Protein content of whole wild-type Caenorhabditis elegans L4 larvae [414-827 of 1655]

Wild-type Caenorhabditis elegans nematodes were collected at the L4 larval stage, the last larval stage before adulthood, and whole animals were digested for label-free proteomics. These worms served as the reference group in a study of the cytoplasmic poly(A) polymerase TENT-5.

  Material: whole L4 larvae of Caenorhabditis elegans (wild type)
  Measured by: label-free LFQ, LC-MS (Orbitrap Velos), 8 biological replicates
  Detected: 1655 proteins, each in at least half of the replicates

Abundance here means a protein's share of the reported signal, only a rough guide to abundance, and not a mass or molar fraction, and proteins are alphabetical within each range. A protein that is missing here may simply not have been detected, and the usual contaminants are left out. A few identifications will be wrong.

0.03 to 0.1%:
gene	accession	description
aagr-4	O17352	Glycoside hydrolase family 31 N-terminal domain-containing protein
abce-1	Q9U2K8	ABC transporter, class E
AC3.5	Q17405	Aminopeptidase-like protein AC3.5
acdh-10	Q22347	Probable medium-chain specific acyl-CoA dehydrogenase 10, mitochondrial
acdh-12	Q19057	Very long-chain specific acyl-CoA dehydrogenase, mitochondrial
acdh-3	O44549	Short/branched chain specific acyl-CoA dehydrogenase, mitochondrial
acs-5	Q9XWD1	Long-chain-fatty-acid--CoA ligase
alh-12	Q7Z1Q3	Aldehyde dehydrogenase domain-containing protein
alh-13	P54889	Probable delta-1-pyrroline-5-carboxylate synthase
ard-1	Q19102	3-hydroxyacyl-CoA dehydrogenase type-2
asp-5	O01532	Peptidase A1 domain-containing protein
C06B8.7	O17575	SRCR domain-containing protein
C28H8.3	Q09475	Uncharacterized helicase C28H8.3
cbs-1	G5EFH8	Cystathionine beta-synthase cbs-1
cdc-48.1	P54811	Transitional endoplasmic reticulum ATPase homolog 1
CELE_F36A2.7	P90860	Cytochrome c oxidase subunit 4
CELE_K07E3.4	Q21284	formate--tetrahydrofolate ligase
CELE_T14G8.3	Q22515	Hypoxia up-regulated protein 1
CELE_T23E7.2	Q8MXJ1	Aggrecan core protein
CELE_Y39G8B.1	Q9NAI5	NADP-dependent oxidoreductase domain-containing protein
CELE_ZK6.11	Q6EZG8	CUB_2 domain-containing protein
cey-1	O62213	CSD domain-containing protein
cgh-1	Q95YF3	ATP-dependent RNA helicase cgh-1
chdp-1	P91027	Calponin homology domain-containing protein
cif-1	Q94261	COP9/Signalosome and eIF3 complex-shared subunit 1
clik-2	Q09936	Calponin-like protein clik-2
col-73	P91250	Nematode cuticle collagen N-terminal domain-containing protein
copb-2	Q20168	Probable coatomer subunit beta'
cox-5b	P90849	COX5B-domain-containing protein
cox-6b	Q9BL34	Cytochrome oxidase c subunit VIb
cox-6c	O76367	Mitochondrial cytochrome c oxidase subunit VIc/VIIs domain-containing protein
ctps-1	G5EC98	CTP synthase
cyc-1	Q18853	Cytochrome c domain-containing protein
deb-1	P19826	Vinculin
dnpp-1	Q19087	Aspartyl aminopeptidase
ech-6	P34559	Probable enoyl-CoA hydratase, mitochondrial
eif-3.B	Q9XWI6	Eukaryotic translation initiation factor 3 subunit B
eif-3.F	Q18967	Eukaryotic translation initiation factor 3 subunit F
eif-3.L	Q95QW0	Eukaryotic translation initiation factor 3 subunit L
elo-1	G5EEE5	Long chain fatty acid elongase 1
erfa-1	O16520	Eukaryotic peptide chain release factor subunit 1
erm-1	G5EBK3	Moesin/ezrin/radixin homolog 1
etfb-1	Q9TXI4	Electron transfer flavoprotein subunit beta
F38B2.4	Q20140	Adenylate kinase isoenzyme 1
fah-1	Q94272	Fumarylacetoacetase
fars-3	Q19713	Phenylalanine--tRNA ligase beta subunit
fau-1	Q18231	Ubiquitin-like domain-containing protein
fkb-6	O45418	peptidylprolyl isomerase
glh-1/glh-2	P34689	ATP-dependent RNA helicase glh-1
gst-1	P10299	Glutathione S-transferase P
gst-10	Q9N4X8	Glutathione S-transferase P 10
gst-26	Q9NAB4	glutathione transferase
hacl-1	Q17474	2-hydroxyacyl-CoA lyase
hmg-1.1	G5EFV4	HMG box domain-containing protein
hpo-18	O16298	ATP synthase subunit epsilon, mitochondrial
hprt-1	Q9NF11	Hypoxanthine phosphoribosyltransferase
hrpa-1	Q22037	Heterogeneous nuclear ribonucleoprotein A1
hsp-12.2	P34328	Heat shock protein Hsp-12.2
hsp-16.1	P34696	Heat shock protein Hsp-16.1/Hsp-16.11
idhg-1	Q20049	Isocitrate dehydrogenase
iff-1	P34563	Eukaryotic translation initiation factor 5A-1
ifg-1	Q7JMF0	MIF4G domain-containing protein
ilys-5	Q19698	lysozyme
kat-1	Q22100	Acetyl-CoA acetyltransferase homolog, mitochondrial
kin-2	P30625	cAMP-dependent protein kinase regulatory subunit
lars-1	Q09996	Leucine--tRNA ligase
lbp-2	Q20224	Fatty acid-binding protein homolog 2
ldh-1	Q27888	L-lactate dehydrogenase
ldp-1	Q9GZE9	Lipid droplet localized protein
mai-2	O44441	ATPase inhibitor mai-2, mitochondrial
mars-1	Q20970	Methionine--tRNA ligase, cytoplasmic
mccc-1	O45430	Methylcrotonoyl-CoA carboxylase subunit alpha, mitochondrial
mlc-2	P19626	Myosin regulatory light chain 2
mtch-1	H2KYJ5	Mitochondrial carrier
nars-1	Q19722	Asparagine--tRNA ligase, cytoplasmic
ndua-8	Q9BL03	NADH dehydrogenase [ubiquinone] 1 alpha subcomplex subunit 8
nduf-5	Q9N3D9	NADH dehydrogenase [ubiquinone] iron-sulfur protein 5
nduf-9	Q9N3H3	NADH dehydrogenase [ubiquinone] 1 alpha subcomplex subunit 9, mitochondrial
nog-1	O44411	Nucleolar GTP-binding protein 1
nucl-1	O45181	Nucleolin homolog 1
nuo-4	Q21233	NADH dehydrogenase [ubiquinone] 1 alpha subcomplex subunit 10, mitochondrial
ostb-1	P45971	Dolichyl-diphosphooligosaccharide--protein glycosyltransferase 48 kDa subunit
pas-5	Q95008	Proteasome subunit alpha type-5
pas-7	Q09583	Proteasome subunit alpha type-3
pfk-1.1	Q9TZL8	ATP-dependent 6-phosphofructokinase 1
pfn-1	Q9XW16	Profilin-1
pgm-1	Q21742	phosphoglucomutase (alpha-D-glucose-1,6-bisphosphate-dependent)
phy-2	Q20065	Prolyl 4-hydroxylase subunit alpha-2
pqn-22	V6CLQ4	Zasp-like motif domain-containing protein
pyr-1	Q18990	Multifunctional protein pyr-1
rmd-2	B2D6P1	TPR_REGION domain-containing protein
rml-1	Q69Z13	UTP--glucose-1-phosphate uridylyltransferase
rpn-1	Q9GZH5	26S proteasome non-ATPase regulatory subunit 2
rpt-1	Q18787	26S proteasome regulatory subunit 7
rpt-4	O17071	Probable 26S proteasome regulatory subunit 10B
rpt-6	Q9XTT9	26S proteasome regulatory subunit 8
rsp-3	Q9NEW6	Probable splicing factor, arginine/serine-rich 3
sec-24.1	Q19371	Protein transport protein Sec24C
sod-1	P34697	Superoxide dismutase [Cu-Zn]
tba-1	Q17409	Tubulin alpha chain
tba-7	O18154	Tubulin alpha chain
tbb-1	O17921	Tubulin beta chain
tcc-1	Q9GRZ9	Ribosome-binding protein 1
tln-1	G5EGK1	FERM domain-containing protein
trap-1	Q95XT5	Translocon-associated protein subunit alpha
trap-2	Q22169	Translocon-associated protein subunit beta
ucr-2.2	Q22370	Peptidase M16 N-terminal domain-containing protein
vha-14	P34462	V-type proton ATPase subunit D
vha-9	Q23680	Probable V-type proton ATPase subunit F
Y54F10AM.8	Q9BL07	Putative phospholipase B-like 3
zig-12	Q21465	Ig-like domain-containing protein

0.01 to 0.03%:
gene	accession	protein
4D656	G5EBI0	Endoplasmic reticulum transmembrane protein
aagr-3	Q9U3F8	Glucosidase II subunit alpha
aass-1	O44503	Saccharopine dehydrogenase
abcf-1	Q19554	ABC transporter domain-containing protein
acbp-3	Q20507	Acyl-CoA-binding protein homolog 3
acdh-7	Q22781	Medium-chain specific acyl-CoA dehydrogenase, mitochondrial
acdh-9	Q95YB2	Isobutyryl-CoA dehydrogenase, mitochondrial
acox-1.5	P34355	Probable acyl-coenzyme A oxidase acox-1.5
acs-13	V6CK48	Long-chain-fatty-acid--CoA ligase
acs-19	Q65ZB8	Acetyl-coenzyme A synthetase
adah-1	Q86NI2	adenosine deaminase
adh-5	Q17335	Alcohol dehydrogenase class-3
ads-1	O45218	Alkyldihydroxyacetonephosphate synthase
adsl-1	Q21774	Adenylosuccinate lyase
adss-1	P91134	Adenylosuccinate synthetase
ahsa-1	Q93168	Activator of Hsp90 ATPase AHSA1-like N-terminal domain-containing protein
alh-3	G5ECV9	10-formyltetrahydrofolate dehydrogenase
alh-4	Q8MXJ7	Aldehyde dehydrogenase
alh-6	G5EC31	Multifunctional fusion protein
alp-1	G5EEL1	PDZ and LIM domain protein Zasp
alx-1	P34552	Apoptosis-linked gene 2-interacting protein X 1
apb-1	Q9N4F3	AP complex subunit beta
app-1	O44750	Xaa-Pro aminopeptidase app-1
apy-1	Q19202	Apyrase apy-1
arf-1	Q10943	ADP-ribosylation factor 1-like 2
argk-1	O45518	arginine kinase
arp-1	Q9NA98	Actin
art-1	Q9N5Y2	Probable very-long-chain enoyl-CoA reductase art-1
asb-1	Q20053	ATP synthase F(0) complex subunit B1, mitochondrial
asp-4	Q21966	Aspartic protease 4
atad-3	Q20748	ATPase family AAA domain-containing protein 3
attf-2	O17406	AT hook Transcription Factor family
B0250.5	Q9XTI0	Probable 3-hydroxyisobutyrate dehydrogenase, mitochondrial
B0272.3	P41938	Probable 3-hydroxyacyl-CoA dehydrogenase B0272.3
bckd-1b	Q93619	2-oxoisovalerate dehydrogenase subunit beta, mitochondrial
C01B10.11	Q3Y3Z9	DUF7596 domain-containing protein
C05C10.3	Q09450	Probable succinyl-CoA:3-ketoacid coenzyme A transferase, mitochondrial
C14B9.2	P34329	Probable protein disulfide-isomerase A4
C15H9.9	Q18032	Protein sleepless
C16A3.5	Q18036	NADH dehydrogenase [ubiquinone] 1 beta subcomplex subunit 9
C18B2.3	Q18074	Uncharacterized protein
C23G10.2	Q10121	RutC family protein C23G10.2
C29F7.2	O17621	CHK kinase-like domain-containing protein
C34C12.8	Q18421	GrpE protein homolog, mitochondrial
C37C3.2	Q22918	Eukaryotic translation initiation factor 5
cand-1	G5ED41	Cullin-associated NEDD8-dissociated protein 1
car-1	Q9XW17	Protein LSM14 homolog car-1
cars-1	A0A061ACL3	Cysteine--tRNA ligase, cytoplasmic
CELE_E01G4.6	G5EDV0	CPG4 domain-containing protein
CELE_E02D9.1	Q8MXD9	K Homology domain-containing protein
CELE_F28H7.3	Q19891	Fungal lipase-type domain-containing protein
CELE_F29B9.11	Q9GYI1	Cytochrome c oxidase polypeptide VIIc
CELE_F42A10.5	Q20310	Protein CDV3 homolog
CELE_F56A8.3	Q95ZS5	Disease resistance R13L4/SHOC-2-like LRR domain-containing protein
CELE_F57H12.6	O45097	DUF148 domain-containing protein
CELE_F59B1.2	O61880	Secreted protein
CELE_H03A11.2	G5EFE3	NLPC_P60 domain-containing protein
CELE_K09E2.3	Q21392	DUF1513 domain-containing protein
CELE_K12C11.1	O44995	Xaa-Pro dipeptidase
CELE_M02H5.8	A0A0K3AVS5	30S ribosomal protein S15
CELE_R07E4.3	Q21817	Cytochrome b-c1 complex subunit 8
CELE_T09B4.8	O02158	Alanine--glyoxylate aminotransferase 2, mitochondrial
CELE_T21H3.1	H2KZV5	Fungal lipase-type domain-containing protein
CELE_T28D6.6	G5EGL2	Developmentally-regulated GTP-binding protein 1
CELE_W07E11.1	G5EF05	glutamate synthase (NADH)
CELE_Y16B4A.2	K8ESM2	Carboxypeptidase
CELE_Y47G6A.15	Q65XX4	DUF148 domain-containing protein
CELE_Y47G6A.22	Q8MXS8	DeHydrogenases, Short chain
CELE_Y55F3AM.13	Q9N362	FH2 domain-containing protein
CELE_Y71H2AM.11	Q9BL46	Peptidase M20 dimerisation domain-containing protein
CELE_ZK1055.7	O76449	Protein F37C4.5
chch-3	Q21551	MICOS complex subunit MIC19
cisd-3.2	Q9BKQ9	Iron-binding zinc finger CDGSH type domain-containing protein
clp-1	P34308	Calpain clp-1
col-90	P34340	Putative cuticle collagen 90
col-92	Q9XVG3	Nematode cuticle collagen N-terminal domain-containing protein
copd-1	Q09236	Probable coatomer subunit delta
cpn-4	O44727	Calponin-homology (CH) domain-containing protein
cpr-4	P43508	Cathepsin B-like cysteine proteinase 4
cpr-6	P43510	Cathepsin B-like cysteine proteinase 6
cpr-9	Q20950	Peptidase C1A papain C-terminal domain-containing protein
cpz-2	P92005	cathepsin X
csq-1	Q20203	Calsequestrin
ctc-2	P24894	Cytochrome c oxidase subunit 2
cth-1	K8ESE2	cystathionine gamma-lyase
ctl-2	Q27487	Peroxisomal catalase 1
ctsa-1.2	P52715	Serine carboxypeptidase ctsa-1.2
cyn-1	P52009	Peptidyl-prolyl cis-trans isomerase 1
cysl-1	Q93244	Cysteine synthase 1
cytb-5.2	O01816	Cytochrome b5 heme-binding domain-containing protein
daf-41	Q23280	Co-chaperone protein daf-41
dao-2	Q86LS4	Domain of unknown function DB domain-containing protein
dbt-1	Q23571	Lipoamide acyltransferase component of branched-chain alpha-keto acid dehydrogenase complex, mitochondrial
ddp-1	Q9N408	Mitochondrial import inner membrane translocase subunit Tim8
dhc-1	Q19020	Dynein heavy chain, cytoplasmic
dhs-3	A5JYX5	Protein dhs-3
dhs-6	Q09979	Hydroxysteroid dehydrogenase-like protein 2
dlc-1	Q22799	Dynein light chain 1, cytoplasmic
dnj-12	O45502	DNaJ domain (Prokaryotic heat shock protein)
dnj-19	O16303	DNaJ domain (Prokaryotic heat shock protein)
dpt-1	Q9U3K7	Dipeptidyl peptidase 3
dsc-4	G5ECG7	Microsomal triglyceride transfer protein homolog
ech-5	O45106	Enoyl-CoA hydratase, mitochondrial
eif-2alpha	Q9BKU3	Eukaryotic translation initiation factor 2 subunit 1
eif-3.D	P30642	Eukaryotic translation initiation factor 3 subunit D
eif-3.E	O61820	Eukaryotic translation initiation factor 3 subunit E
eif-3.G	Q19706	Eukaryotic translation initiation factor 3 subunit G
eif-3.H	O01974	Eukaryotic translation initiation factor 3 subunit H
eif-3.I	Q965S8	Eukaryotic translation initiation factor 3 subunit I
eif-3.j	Q9XWP7	Eukaryotic translation initiation factor 3 30 kDa subunit
eif-3.K	Q9XUP3	Eukaryotic translation initiation factor 3 subunit K
eif-4a3	Q9BL61	RNA helicase
eif-6	O62106	Eukaryotic translation initiation factor 6
emb-8	Q09590	NADPH--cytochrome P450 reductase
epi-1	Q21313	Laminin-like protein epi-1
eps-8	Q7YTG1	SH3 domain-containing protein
erfa-3	O45622	Tr-type G domain-containing protein
F13E6.1	P55326	Uncharacterized protein F13E6.1
F26H9.5	P91856	Probable phosphoserine aminotransferase
F37H8.5	O17861	GILT-like protein F37H8.5
F40A3.3	O16264	Phosphatidylethanolamine-binding protein homolog F40A3.3
F53E2.2	Q07750	Actin-depolymerizing factor 1, isoforms a/b
F54A3.5	Q9N4K0	MICOS complex subunit Mic10
F54D5.7	Q20772	Probable glutaryl-CoA dehydrogenase, mitochondrial
fars-1	Q86B36	phenylalanine--tRNA ligase
fat-2	G5EGA5	Delta(12) fatty acid desaturase fat-2
gale-1	Q564Q1	UDP-glucose 4-epimerase
garr-1	Q9TYK1	Probable H/ACA ribonucleoprotein complex subunit 1-like protein
gas-1	Q93873	Probable NADH dehydrogenase [ubiquinone] iron-sulfur protein 2, mitochondrial
gfm-1	Q9XV52	Elongation factor G, mitochondrial
glrx-10	Q9N456	Glutaredoxin-1
gly-8	O45293	Probable N-acetylgalactosaminyltransferase 8
gmap-1	G5ECE7	GM2 Activator Protein family member
gmpr-1	O16294	GMP reductase
goa-1	P51875	Guanine nucleotide-binding protein G(o) subunit alpha
gpb-1	P17343	Guanine nucleotide-binding protein subunit beta-1
gpdh-2	P34517	Probable glycerol-3-phosphate dehydrogenase 2
gpx-2	O62327	Glutathione peroxidase 2
grd-14	O02153	GRounDhog (Hedgehog-like family)
gst-27	Q9NAB3	glutathione transferase
gst-7	P91253	Probable glutathione S-transferase 7
gsy-1	Q9U2D9	Glycogen [starch] synthase
gyg-1	H2KYQ5	Glycogenin-1
haf-9	O44897	ABC-type antigen peptide transporter
hars-1	P34183	Histidine--tRNA ligase
hgo-1	Q9Y041	Homogentisate 1,2-dioxygenase
hphd-1	Q9U2M4	Hydroxyacid-oxoacid transhydrogenase, mitochondrial
hpo-19	O16521	NADH-cytochrome b5 reductase
hpo-34	E3W743	ZM domain-containing protein
hrg-7	Q18020	Aspartic protease 10
hsp-25	Q86GU1	SHSP domain-containing protein
idh-2	O17643	Isocitrate dehydrogenase
ifc-1	O45168	Intermediate filament protein ifc-1
ifp-1	Q09501	Intermediate filament protein ifp-1
ile-1	G5EDE8	ERGIC-53-like protein
ivd-1	G5EEH6	Isovaleryl-CoA dehydrogenase, mitochondrial
K02F3.2	Q21153	Probable calcium-binding mitochondrial carrier K02F3.2
kin-19	P42168	Casein kinase I isoform alpha
kin-3	P18334	Casein kinase II subunit alpha
kola-4	Q9XUT9	VWFA domain-containing protein
kynu-1	Q18026	Kynureninase
lam-1	O44565	Laminin subunit beta-1
lam-2	Q18823	Laminin-like protein lam-2
lap-1	P34629	Leucine aminopeptidase 1
larp-1	D5MCN2	La-related protein 1
lbp-3	Q20222	Fatty acid-binding protein homolog 3
lbp-5	O01814	Fatty acid-binding protein homolog 5
lbp-7	O02323	Fatty acid-binding protein homolog 7
lbp-9	Q965W1	Fatty acid-binding protein homolog 9
lec-3	Q09581	32 kDa beta-galactoside-binding lectin lec-3
lec-8	Q09610	Probable galaptin lec-8
let-2	P17140	Collagen alpha-2(IV) chain
let-92	G5EGK8	Serine/threonine-protein phosphatase 2A catalytic subunit
lpd-5	Q9N4L8	NADH dehydrogenase [ubiquinone] iron-sulfur protein 4, mitochondrial
map-2	H1UBK1	Methionine aminopeptidase 2
maph-1.1	P91859	Microtubule-associated protein homolog maph-1.1
mbf-1	Q9XTV4	HTH cro/C1-type domain-containing protein
mccc-2	P34385	Probable methylcrotonoyl-CoA carboxylase beta chain, mitochondrial
mce-1	G5EEG4	Methylmalonyl-CoA epimerase, mitochondrial
men-1	Q9U296	Malic enzyme
mev-1	P41956	Succinate dehydrogenase cytochrome b560 subunit, mitochondrial
mif-2	Q18785	MIF-like protein mif-2
mlp-1	Q9GP94	Cysteine-rich protein 1
mmcm-1	Q23381	Probable methylmalonyl-CoA mutase, mitochondrial
moma-1	Q21154	MICOS complex subunit MIC27
mrpl-37	O18199	Large ribosomal subunit protein mL37
ndua-12	Q9N2W7	Probable NADH dehydrogenase [ubiquinone] 1 alpha subcomplex subunit 12
ndua-2	Q9XWG2	NADH dehydrogenase [ubiquinone] 1 alpha subcomplex subunit 2
ndua-5	Q18359	Probable NADH dehydrogenase [ubiquinone] 1 alpha subcomplex subunit 5
ndua-7	O02267	NADH dehydrogenase [ubiquinone] 1 alpha subcomplex subunit 7
ndub-2	Q20412	Probable NADH dehydrogenase [ubiquinone] 1 beta subcomplex subunit 2, mitochondrial
ndub-6	Q23597	NADH dehydrogenase [ubiquinone] 1 beta subcomplex subunit 6
ndub-7	P90789	NADH dehydrogenase [ubiquinone] 1 beta subcomplex subunit 7
ndub-8	Q9XWJ6	NADH dehydrogenase [ubiquinone] 1 beta subcomplex subunit 8, mitochondrial
nduf-6	Q19724	Probable NADH dehydrogenase [ubiquinone] iron-sulfur protein 6, mitochondrial
nduf-7	Q94360	Probable NADH dehydrogenase [ubiquinone] iron-sulfur protein 7, mitochondrial
nkb-3	Q9XUY5	Probable sodium/potassium-transporting ATPase subunit beta-3
nlp-24	Q20011	Neuropeptide-Like Protein
nlt-1	Q23655	Non-specific lipid-transfer protein-like 1
nmt-1	P46548	Probable glycylpeptide N-tetradecanoyltransferase
noah-1	H2KZ73	NOmpA Homolog (Drosophila nompA: no mechanoreceptor potential A)
noah-2	Q9XUE5	PAN domain protein
nola-3	Q9XVR8	Putative H/ACA ribonucleoprotein complex subunit 3
npp-9	Q21021	Nuclear Pore complex Protein
nrfl-1	G5EDM4	Na(+)/H(+) exchange regulatory cofactor-like protein nrfl-1
nspg-10	Q19591	Secreted protein
nspg-14	Q95Y29	DUF19 domain-containing protein
nst-1	Q21086	Guanine nucleotide-binding protein-like 3 homolog
nuo-1	Q17880	NADH dehydrogenase [ubiquinone] flavoprotein 1, mitochondrial
nuo-2	Q86NC2	NADH dehydrogenase [ubiquinone] iron-sulfur protein 3, mitochondrial
nuo-6	Q23098	NADH dehydrogenase [ubiquinone] 1 beta subcomplex subunit 4
pab-2	Q19579	Polyadenylate-binding protein
pas-1	O17586	Proteasome subunit alpha type-6
pas-2	Q27488	Proteasome subunit alpha type-2
pas-3	Q9N599	Proteasome subunit alpha type-4
pas-4	Q95005	Proteasome subunit alpha type-7
pas-6	O44156	Proteasome subunit alpha type-1
pat-3	Q27874	Integrin beta pat-3
pbs-1	Q966I8	Proteasome subunit beta type
pbs-2	O62102	Proteasome subunit beta type
pbs-3	Q23237	Proteasome subunit beta type-3
pbs-4	P91477	Proteasome subunit beta type-2
pbs-5	Q9XUV0	Proteasome subunit pbs-5
pgl-1	Q9TZQ3	Guanyl-specific ribonuclease pgl-1
ppm-1.A	Q19775	Protein phosphatase ppm-1.A
ppm-2	P49596	Probable protein phosphatase 2C T23F11.1
pptr-1	O18178	Serine/threonine-protein phosphatase 2A regulatory subunit pptr-1
pqn-59	O61708	Prion-like (glutamine/asparagine-rich) domain bearing protein pqn-59
puf-12	Q09622	Pumilio domain-containing protein 12
pycr-1	Q21544	Pyrroline-5-carboxylate reductase
rab-11.1	O01803	Ras-related protein rab-11.1
rab-6.2/rab-6.1	Q22782	Ras-related protein rab-6.2
ran-3	Q18211	Regulator of chromosome condensation
rars-1	Q19825	Probable arginine--tRNA ligase, cytoplasmic
rbm-3.2	O45713	RRM domain-containing protein
ret-1	B5U8N2	Reticulon-like protein
rips-1	O01593	Methyltransferase domain-containing protein
rme-1	Q86S80	Dynamin-type G domain-containing protein
rml-3	Q17993	dTDP-4-dehydrorhamnose 3,5-epimerase
rml-4	Q17556	dTDP-D-glucose 4,6-dehydratase
rop-1	Q27274	RNA-binding protein RO60
rpn-13	Q09289	Proteasomal ubiquitin receptor ADRM1 homolog
rpn-2	Q18115	26S proteasome non-ATPase regulatory subunit 1
rpn-3	Q04908	26S proteasome non-ATPase regulatory subunit 3
rpn-5	Q19324	PCI domain-containing protein
rpn-6.1	Q20938	Probable 26S proteasome regulatory subunit rpn-6.1
rpn-7	Q20585	26S proteasome non-ATPase regulatory subunit 6
rpn-8	O61792	26S proteasome non-ATPase regulatory subunit 7
rpn-9	Q22253	26S proteasome non-ATPase regulatory subunit 13
rpt-2	O16368	Probable 26S proteasome regulatory subunit 4
rpt-3	P46502	Probable 26S proteasome regulatory subunit 6B
rpt-5	O76371	26S protease regulatory subunit 6A
sams-3/sams-4/sams-5	P50305	Probable S-adenosylmethionine synthase 3
sar-1	Q23445	Small COPII coat GTPase SAR1
sec-23	Q9U2Z1	Protein transport protein SEC23
sec-61.b	Q95XS2	Protein transport protein Sec61 subunit beta
sec-61.G	Q19967	Protein transport protein Sec61 subunit gamma
sft-4	Q18864	Surfeit locus protein 4 homolog
sip-1	Q20363	Stress-induced protein 1
skr-1	G5ECU1	Skp1-related protein
slc-25a10	G5EE96	Mitochondrial dicarboxylate carrier
smo-1	P55853	Small ubiquitin-related modifier
snrp-200	Q9U2G0	U5 small nuclear ribonucleoprotein 200 kDa helicase
sod-2	P31161	Superoxide dismutase [Mn] 1, mitochondrial
spg-7	Q9N3T5	AFG3-like protein spg-7
spl-1	Q9Y194	Sphingosine-1-phosphate lyase
spp-5	Q86FL8	Saposin B-type domain-containing protein
srpa-72	P91240	Signal recognition particle subunit SRP72
stt-3	P46975	Dolichyl-diphosphooligosaccharide--protein glycosyltransferase subunit stt-3
sucg-1	P53589	Succinate--CoA ligase [GDP-forming] subunit beta, mitochondrial
sur-5	Q21166	Acetoacetyl-CoA synthetase
sym-1	G5EFP4	Leucine-rich repeat-containing protein let-4
T28D9.1	Q10020	Uncharacterized protein T28D9.1
tba-4	G5EDD4	Tubulin alpha chain
tin-13	O45319	Mitochondrial import inner membrane translocase subunit tim-13
tni-1	Q20334	Troponin I 1
tnt-4	O44556	Troponin T, skeletal muscle
tomm-20	Q19766	Mitochondrial import receptor subunit TOM20 homolog
tpp-2	Q09541	Tripeptidyl-peptidase 2
trap-3	Q95XS1	Translocon-associated protein subunit gamma
ttr-16	P55955	Transthyretin-like protein 16
ttr-18	Q17473	Transthyretin-like family protein
txdc-12.2	Q9N5S7	Thioredoxin domain-containing protein
ubh-4	Q09444	Ubiquitin carboxyl-terminal hydrolase ubh-4
ubql-1	G5EFF7	Ubiquilin
ucr-11	Q8MXI1	Cytochrome b-c1 complex subunit 10
uggt-1	Q9GPA0	UDP-Glucose Glycoprotein glucosylTransferase
ugt-22	Q9U3Q6	UDP-glucuronosyltransferase
umps-1	G5EDZ2	Uridine 5'-monophosphate synthase
unc-108	O01577	Ras-related protein Rab-2
unc-116	P34540	Kinesin heavy chain
unc-44	Q17490	AO66 ankyrin
unc-78	Q11176	Actin-interacting protein 1
unc-89	O01761	Muscle M-line assembly protein unc-89
upb-1	Q19437	Beta-ureidopropionase
vha-5	G5EEK9	V-type proton ATPase 116 kDa subunit a 2
vha-6	G5EGP4	V-type proton ATPase 116 kDa subunit a 3
vpr-1	O44782	Major sperm protein
wah-1	Q9U229	Pyr_redox_2 domain-containing protein
wars-1	G5EDY2	Tryptophan--tRNA ligase, cytoplasmic
Y48A6B.3	Q9XXD4	Putative H/ACA ribonucleoprotein complex subunit 2-like protein
ZK1307.1	Q09359	Uncharacterized protein ZK1307.1
ZK686.3	P34669	Probable dolichyl-diphosphooligosaccharide--protein glycosyltransferase subunit 3